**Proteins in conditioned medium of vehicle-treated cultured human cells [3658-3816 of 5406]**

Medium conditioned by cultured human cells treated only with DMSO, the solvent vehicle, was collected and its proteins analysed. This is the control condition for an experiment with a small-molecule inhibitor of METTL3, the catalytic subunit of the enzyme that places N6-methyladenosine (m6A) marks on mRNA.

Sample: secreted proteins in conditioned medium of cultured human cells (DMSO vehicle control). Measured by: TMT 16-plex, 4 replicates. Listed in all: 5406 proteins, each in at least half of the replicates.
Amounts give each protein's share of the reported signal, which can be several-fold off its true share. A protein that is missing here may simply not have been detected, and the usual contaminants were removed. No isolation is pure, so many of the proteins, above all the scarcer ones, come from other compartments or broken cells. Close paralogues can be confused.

| Symbol | Abundance (ppm) | Annotated in |
| --- | --- | --- |
| N4BP2 | 9.8 | cytoplasm |
| CDKN2C | 9.8 |  |
| DCAF7 | 9.8 | cytoplasm and nucleus |
| BACE1 | 9.8 | cell membrane and Golgi |
| C2CD5 | 9.8 | cytoplasmic vesicle membrane and cytoplasm |
| BIRC6 | 9.8 | Golgi and endosome |
| DHCR24 | 9.8 | endoplasmic reticulum and Golgi |
| CISD3 | 9.8 | mitochondrion |
| PTCD2 | 9.8 | mitochondrion |
| CACNA2D1 | 9.8 | membrane and cell membrane |
| CTPS2 | 9.8 |  |
| BNIP1 | 9.7 | endoplasmic reticulum and mitochondrion |
| TMEM128 | 9.7 | membrane |
| RELCH | 9.7 | recycling endosome and Golgi |
| BTAF1 | 9.7 | nucleus |
| HNMT | 9.7 | cytoplasm |
| AAK1 | 9.7 | cell membrane and membrane |
| SIN3B | 9.7 | nucleus |
| NEK9 | 9.7 | cytoplasm and nucleus |
| MRPL43 | 9.7 | mitochondrion |
| STAG2 | 9.7 | nucleus and chromosome |
| WDR43 | 9.7 | nucleus and nucleolus |
| VPS16 | 9.7 | late endosome membrane and lysosome |
| ZC3H11A | 9.7 | nucleus |
| ZNF687 | 9.6 | cytoplasm and nucleus |
| SCYL1 | 9.6 | cytoplasm and cytoskeleton |
| LAMTOR2 | 9.6 | late endosome membrane and lysosome |
| GTF3C4 | 9.6 | nucleus |
| SYPL1 | 9.6 | cytoplasmic vesicle membrane and melanosome |
| FARS2 | 9.6 | mitochondrion |
| MYO10 | 9.6 | cytoplasm and cytosol |
| SENP3 | 9.6 | nucleus and nucleolus |
| CD274 | 9.5 | cell membrane and early endosome membrane |
| EMG1 | 9.5 | nucleus and nucleolus |
| TBCE | 9.5 | cytoplasm and cytoskeleton |
| IL1RAP | 9.5 | cell membrane and secreted |
| COP1 | 9.5 | nucleus and cytoplasm |
| SELENBP1 | 9.5 | nucleus and cytoplasm |
| UHRF1 | 9.5 | nucleus |
| CDK5RAP2 | 9.5 | cytoplasm and cytoskeleton |
| LXN | 9.5 | cytoplasm |
| TRIM21 | 9.4 | cytoplasm and cytoplasmic vesicle |
| GPAT3 | 9.4 | endoplasmic reticulum |
| PCDHGB2 | 9.4 | cell membrane |
| ETFDH | 9.4 | mitochondrion |
| HGH1 | 9.4 |  |
| USP11 | 9.4 | nucleus and cytoplasm |
| VPS52 | 9.4 | Golgi and endosome membrane |
| P4HTM | 9.4 | endoplasmic reticulum |
| BRCC3 | 9.4 | nucleus and cytoplasm |
| GPS1 | 9.3 | cytoplasm and nucleus |
| TRMT61B | 9.3 | mitochondrion |
| NELFE | 9.3 | nucleus and chromosome |
| RBBP5 | 9.3 | nucleus |
| CDC23 | 9.3 |  |
| VIRMA | 9.3 | nucleus and nucleoplasm |
| NDUFB8 | 9.3 | mitochondrion |
| MTX2 | 9.3 | mitochondrion |
| LMF2 | 9.3 | endoplasmic reticulum |
| PDGFA | 9.3 | secreted |
| ZMYND8 | 9.3 | nucleus and chromosome |
| ISG20 | 9.3 | nucleus and nucleolus |
| FAM120B | 9.3 | nucleus |
| MBD2 | 9.3 | nucleus and chromosome |
| ARL2 | 9.3 | mitochondrion and cytoplasm |
| FUNDC2 | 9.3 | mitochondrion and nucleus |
| XXYLT1 | 9.3 | endoplasmic reticulum |
| MTCL1 | 9.3 | lateral cell membrane and apical cell membrane |
| ZFYVE16 | 9.2 | cytoplasm and early endosome membrane |
| ADNP | 9.2 | nucleus and chromosome |
| SNX4 | 9.2 | early endosome membrane |
| FCHO2 | 9.2 | membrane and clathrin-coated pit |
| PYM1 | 9.2 | cytoplasm and nucleus |
| WDR55 | 9.2 | nucleus and nucleolus |
| NME6 | 9.2 |  |
| PTPN9 | 9.1 | cytoplasm |
| MTR | 9.1 | cytoplasm |
| MRPL30 | 9.1 | mitochondrion |
| EI24 | 9.1 | nucleus and cytoplasm |
| UPP1 | 9.1 |  |
| PTGES | 9.1 | membrane and cytoplasm |
| COPS7A | 9.1 | cytoplasm and nucleus |
| MTFP1 | 9.1 | mitochondrion |
| MMGT1 | 9.1 | endoplasmic reticulum and Golgi |
| MRPS33 | 9.1 | mitochondrion |
| AKT1 | 9.1 | cytoplasm and nucleus |
| DDX20 | 9.1 | cytoplasm and nucleus |
| ARMCX1 | 9 | mitochondrion |
| OTUB2 | 9 |  |
| ACTR8 | 9 | nucleus and chromosome |
| OGFOD3 | 9 | membrane |
| ATF6B | 9 | endoplasmic reticulum and nucleus |
| DIAPH3 | 9 | cytoplasm and nucleus |
| KMT2B | 9 | nucleus |
| UBIAD1 | 9 | endoplasmic reticulum and Golgi |
| LRCH4 | 9 | cell membrane |
| FURIN | 9 | Golgi and cell membrane |
| VEZT | 9 | cell membrane and cell projection |
| GPR108 | 9 | Golgi |
| POLR2D | 9 | nucleus |
| SLC12A6 | 8.9 | cell membrane and basolateral cell membrane |
| HAT1 | 8.9 | nucleus and mitochondrion |
| ACTR10 | 8.9 | cytoplasm and cytoskeleton |
| NIFK | 8.9 | nucleus and nucleolus |
| MGAT5 | 8.9 | Golgi and secreted |
| EIF1 | 8.9 | cytoplasm |
| BAG5 | 8.9 |  |
| TP53BP2 | 8.9 | cytoplasm and perinuclear region |
| MPZL1 | 8.9 | membrane |
| DUSP4 | 8.9 | nucleus |
| ITSN2 | 8.9 | cytoplasm |
| SUN2 | 8.9 | nucleus and endosome membrane |
| SMARCD2 | 8.8 | nucleus |
| MRPL32 | 8.8 | mitochondrion |
| KCNAB2 | 8.8 | cytoplasm and membrane |
| ACOT8 | 8.8 | peroxisome |
| ARHGEF28 | 8.8 | cytoplasm and cell membrane |
| ADGRF5 | 8.8 | cell membrane |
| ACSF3 | 8.8 | mitochondrion |
| INPPL1 | 8.8 | cytoplasm and cytosol |
| SERINC1 | 8.8 | endoplasmic reticulum |
| POLR2G | 8.7 | nucleus |
| PNO1 | 8.7 | nucleus and nucleolus |
| RACGAP1 | 8.7 | nucleus and cytoplasm |
| CRIP2 | 8.7 |  |
| OCLN | 8.7 | cell membrane and cell junction |
| EIF2B5 | 8.7 | cytoplasm and cytosol |
| COX7A2 | 8.7 | mitochondrion |
| MVK | 8.7 | cytoplasm and peroxisome |
| HIF1AN | 8.7 | nucleus and cytoplasm |
| HS3ST3B1 | 8.7 | Golgi |
| STAM2 | 8.6 | cytoplasm and early endosome membrane |
| FARP1 | 8.6 | cell membrane and synapse |
| CRACR2A | 8.6 | cytoplasm and cytoskeleton |
| C1GALT1 | 8.6 | membrane |
| BMPER | 8.6 | secreted |
| AIDA | 8.6 |  |
| B3GNT3 | 8.6 | Golgi |
| SLC25A29 | 8.6 | mitochondrion |
| KIF3A | 8.6 | cytoplasm and cytoskeleton |
| NRCAM | 8.6 | cell membrane and cell projection |
| INCENP | 8.6 | nucleus and chromosome |
| ARAP3 | 8.6 | cytoplasm and cytoskeleton |
| SRPK2 | 8.6 | cytoplasm and nucleus |
| SAC3D1 | 8.5 | cytoplasm and cytoskeleton |
| RASA1 | 8.5 | cytoplasm |
| C2orf49 | 8.5 | nucleus |
| EBNA1BP2 | 8.5 | nucleus and nucleolus |
| ANKRD13A | 8.5 | cell membrane and late endosome |
| GDE1 | 8.5 | cell membrane and cytoplasmic vesicle membrane |
| GINS2 | 8.5 | nucleus and chromosome |
| NSMCE3 | 8.5 | cytoplasm and nucleus |
| APBB2 | 8.5 | endoplasmic reticulum and Golgi |
| NSUN5 | 8.5 | nucleus and nucleolus |
| ELOVL5 | 8.5 | endoplasmic reticulum and cell projection |
| LEMD3 | 8.5 | nucleus |
| KIAA2013 | 8.5 | membrane |
| FADS3 | 8.5 | endoplasmic reticulum |
| HSCB | 8.5 | cytoplasm and mitochondrion |